== Homo sapiens WBP4 (WW domain-binding protein 4) (entries 1 to 153 of 306) ==

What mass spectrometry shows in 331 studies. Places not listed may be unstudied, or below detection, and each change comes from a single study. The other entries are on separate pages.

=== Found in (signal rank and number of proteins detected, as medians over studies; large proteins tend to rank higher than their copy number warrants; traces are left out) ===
- K029A cells: #1200 of 6300 (1 study)
- hematopoietic stem cells: #920 of 3500 (1 study)
- HCT-15 cells: #1300 of 5900 (2 studies, 670 to 1900)
- OCI-AML2 cells: #940 of 2700 (1 study)
- RC-K8 cells: #2000 of 7800 (1 study)
- IMR-90 cells: #2000 of 7500 (1 study)
- Flp-In T-REx 293 cells: #2300 of 8300 (1 study)
- Merkel cell carcinoma xenograft tumor (Homo sapiens with Mus musculus): #2700 of 11000 (1 study)
- NCI-H292 cells: #2000 of 6000 (1 study)
- MCF7 and T47D cells: #2300 of 7400 (1 study)
- NALM-6 cells: #2400 of 8100 (1 study)
- SaOS-2 cells: #2000 of 5400 (2 studies, 1200 to 2700)
- 1BR3-hTERT cells: #2400 of 7400 (1 study)
- LP-1 cells: #2600 of 8100 (1 study)
- MEL202 R625G-DEG cells: #2600 of 7900 (1 study)
- BeWo b30 cells: #1900 of 4000 (1 study)
- LM2 cells: #2600 of 7400 (1 study)
- SNU-C5 cells (Homo sapiens with Escherichia coli): #2900 of 9100 (1 study)
- neural stem cells: #2800 of 8400 (2 studies, 2800 to 2900)
- SNU-C5 cells: #2800 of 8000 (1 study)
- T-ALL cells: #2700 of 7500 (1 study)
- ovarian clear cell carcinoma cells: #2500 of 6100 (1 study)
- OPM-2 cells: #2900 of 8100 (1 study)
- colorectal cancer organoids: #2600 of 6200 (1 study)
- OV81.2 cells: #2700 of 7200 (1 study)
- imBMEP-A cells: #1900 of 3500 (1 study)
- DAOY cells: #2800 of 7000 (1 study)
- A375R cells: #2700 of 5600 (1 study)
- A431 cells: #3200 of 8000 (2 studies, 2000 to 4500)
- fibroblasts (Homo sapiens with Human betaherpesvirus 5): #3000 of 6900 (1 study)
- A549 cells (Homo sapiens with Influenza A virus): #3400 of 8800 (2 studies, 3200 to 3700)
- pancreatic cancer cell lines: #2200 of 3500 (1 study)
- mammary epithelial and breast cancer cell lines: #2400 of 4300 (1 study)
- LS174T cells: #2800 of 6000 (1 study)
- JJN-3 cells: #3400 of 8400 (1 study)
- fibroblasts (Homo sapiens with human cytomegalovirus): #3000 of 6600 (1 study)
- Kasumi-1 cells: #2200 of 3600 (2 studies, 1700 to 2700)
- HaCaT cells (Homo sapiens with Human alphaherpesvirus 1): #2800 of 5800 (1 study)
- THP-1 cells: #3000 of 6200 (5 studies, 2200 to 4200)
- PANC-1 cells: #3400 of 8200 (2 studies, 3200 to 3700)
- iPSC-derived endothelial cells: #3200 of 6700 (1 study)
- telencephalic organoids: #3000 of 5900 (1 study)
- SW1990 cells: #3200 of 7000 (1 study)
- glioma stem cells: #3600 of 8500 (2 studies, 3400 to 3800)
- embryoid bodies: #3300 of 7200 (1 study)
- HFFF-TERT fibroblasts (Homo sapiens with Human betaherpesvirus 5): #3300 of 7000 (2 studies, 3100 to 3400)
- MEG-01 cells: #3400 of 7300 (2 studies, 3000 to 3800)
- A549 cells (Homo sapiens with Simian adenovirus Y25 with Severe acute respiratory syndrome coronavirus 2): #3100 of 6400 (1 study)
- HCT116 cells: #3200 of 6700 (17 studies, middle half 2700 to 3900)
- lymphoma cell lines: #3800 of 9100 (1 study)
- HGEK-16 gingival keratinocytes (Homo sapiens with Aggregatibacter actinomycetemcomitans): #2300 of 3300 (1 study)
- iPSC-derived neuronal cells: #3500 of 7600 (1 study)
- SK-MEL-147 cells: #3600 of 8000 (1 study)
- MOLT-4 cells: #3000 of 5600 (2 studies, 2700 to 3300)
- SW620 cells: #3500 of 7200 (2 studies, 2300 to 4600)
- iPSC-derived retinal pigment epithelium: #3500 of 7600 (1 study)
- SUM159PT cells: #3500 of 7200 (1 study)
- trophectoderm-like cells: #3800 of 8600 (1 study)
- iPSC-derived midbrain progenitor cells: #3400 of 6700 (1 study)
- HFFF-TERT fibroblasts (Homo sapiens with Vaccinia virus): #3400 of 6900 (2 studies, 3400 to 3500)
- HFFF-TERT fibroblasts: #3500 of 6900 (2 studies)
- T47D cells: #2900 of 4800 (1 study)
- prostate cancer cells: #4200 of 9600 (1 study)
- AMO-1 cells: #3100 of 5300 (1 study)
- A375 cells: #3600 of 6800 (7 studies, 2000 to 4200)
- HEK293T cells: #3700 of 7200 (17 studies, middle half 2900 to 4600)
- cerebral organoids: #3600 of 6800 (2 studies, 3300 to 4000)
- germinal vesicle oocytes: #3400 of 6000 (1 study)
- OVCAR-8 cells: #3600 of 6600 (1 study)
- HepG2 cells: #3800 of 7400 (10 studies, middle half 3600 to 4500)
- VL-17A cells: #3500 of 6100 (1 study)
- ARPE-19 cells: #4100 of 8300 (1 study)
- UM-UC-3 cells: #3200 of 5200 (1 study)
- NCI-H1568 cells: #3800 of 7200 (1 study)
- SW480 cells: #3700 of 6900 (7 studies, 2500 to 4700)
- SNU-387 cells: #3600 of 6300 (2 studies, 2300 to 4800)
- giant cell tumor of bone cells: #3800 of 7000 (1 study)
- double-positive cells: #3400 of 5800 (1 study)
- BT-474 cells: #3100 of 4800 (1 study)
- KM12L4a cells: #3400 of 5600 (1 study)
- T-REx-293 cells: #4300 of 8900 (1 study)
- NCI-H929 cells: #4200 of 8500 (1 study)
- foreskin fibroblasts: #3900 of 7200 (1 study)
- DLD-1 cells: #4300 of 8900 (3 studies, 2500 to 5600)
- dermal microvascular endothelial cells: #3700 of 6500 (1 study)
- cancer-associated fibroblasts: #3700 of 6700 (2 studies, 2900 to 4600)
- BLM cells: #4000 of 7700 (1 study)
- colon cancer cells: #3600 of 6100 (1 study)
- 22Rv1 cells: #3800 of 6600 (2 studies, 3600 to 3900)
- VCaP cells: #3900 of 7100 (1 study)
- neural progenitor cells: #4000 of 7300 (3 studies, 3000 to 5100)
- HT-1080 cells: #4400 of 8900 (1 study)
- U937 cells: #4000 of 7300 (1 study)
- MCF-7 cells: #4000 of 7200 (9 studies, middle half 3700 to 4100)
- Jurkat cells: #3800 of 6500 (13 studies, middle half 2700 to 3900)
- mesangial cells: #3900 of 6800 (1 study)
- HFFF-TERT fibroblasts (Homo sapiens with human cytomegalovirus): #4000 of 7300 (1 study)
- mesenchymal stem cells: #4000 of 7200 (2 studies, 3900 to 4100)
- neurons: #3600 of 5800 (1 study)
- HMy2.C1R cells: #4200 of 7700 (1 study)
- K562 cells: #4100 of 7500 (9 studies, middle half 3900 to 4500)
- MDA-MB-231 cells: #3800 of 6400 (9 studies, middle half 2500 to 4100)
- LS180 cells: #5000 of 11000 (1 study)
- A549 cells: #4200 of 7700 (10 studies, middle half 3700 to 5000)
- cancer cell lines: #4000 of 6900 (2 studies, 3100 to 4800)
- AGS cells: #3500 of 5300 (3 studies, 3400 to 4700)
- HaCaT cells: #4000 of 7100 (2 studies, 2800 to 5300)
- BT-549 cells: #3800 of 6100 (2 studies, 2800 to 4700)
- iPSC-derived neurons: #4300 of 8000 (3 studies, 2900 to 5500)
- HT-29 cells: #4200 of 7500 (3 studies, 3300 to 5400)
- OV231 cells: #4100 of 7200 (1 study)
- induced pluripotent stem cells: #4300 of 7800 (7 studies, 2300 to 5400)
- 1321N1 cells: #5000 of 11000 (1 study)
- CD4+ T cells: #4300 of 7700 (2 studies, 4000 to 4600)
- SH-SY5Y cells: #4500 of 8700 (7 studies, 3900 to 6600)
- hTERT RPE-1 cells: #4300 of 7800 (2 studies, 4100 to 4500)
- RKO cells: #3900 of 6500 (4 studies, 3400 to 4600)
- Huh7 cells: #4300 of 7600 (7 studies, 2400 to 5100)
- AML cells: #4000 of 6600 (1 study)
- TIG-3 cells: #4000 of 6700 (1 study)
- AC16 cells: #3900 of 6500 (2 studies, 3700 to 4200)
- Hs 578T cells: #3600 of 5500 (1 study)
- iPSC-derived cardiomyocytes: #5200 of 11000 (1 study)
- Mast97 cells: #4600 of 8700 (1 study)
- mobilized peripheral blood CD34+ cells: #4600 of 8300 (1 study)
- bone marrow mesenchymal stem cells: #4200 of 7100 (1 study)
- embryonic stem cells: #4500 of 8100 (2 studies, 3000 to 6000)
- A2780 cells: #4400 of 7600 (2 studies, 4100 to 4600)
- MAST109 cells: #4700 of 8700 (1 study)
- GAMG cells: #4100 of 6600 (1 study)
- Calu-3 cells: #4300 of 7400 (1 study)
- SET-2 cells: #3900 of 5900 (1 study)
- iPSC-derived neural cells: #4600 of 8300 (1 study)
- Caco-2 cells: #4400 of 7400 (1 study)
- proximal tubular epithelial cells: #4100 of 6400 (1 study)
- Ramos cells: #4200 of 6600 (1 study)
- BT-20 cells: #4600 of 8100 (1 study)
- SKOV3-IP1 cells: #4100 of 6300 (1 study)
- KCNR cells: #4800 of 8700 (1 study)
- HEK293 cells: #4400 of 7200 (19 studies, middle half 3800 to 4700)
- Caco-2 cells (Homo sapiens with Severe acute respiratory syndrome coronavirus 2): #4400 of 7400 (1 study)
- peripheral blood mononuclear cells: #4200 of 6600 (1 study)
- KBM-7 cells: #4500 of 7500 (1 study)
- BE(2)-C cells: #4500 of 7400 (1 study)
- LNCaP cells: #4500 of 7600 (2 studies, 3600 to 5500)
- GP2d cells: #4100 of 6200 (1 study)
- Calu-3 cells (Homo sapiens with Severe acute respiratory syndrome coronavirus 2): #4500 of 7400 (2 studies, 4300 to 4700)
- U2OS cells: #4600 of 7600 (7 studies, 3200 to 6200)
- SEM cells: #4700 of 8100 (1 study)
- MDA-MB-468 cells: #5500 of 11000 (1 study)
- SK-MEL-2 cells: #4300 of 6600 (1 study)
- LX-2 cells: #4500 of 7300 (2 studies, 4500 to 4600)
- LPS141 cells: #4300 of 6600 (1 study)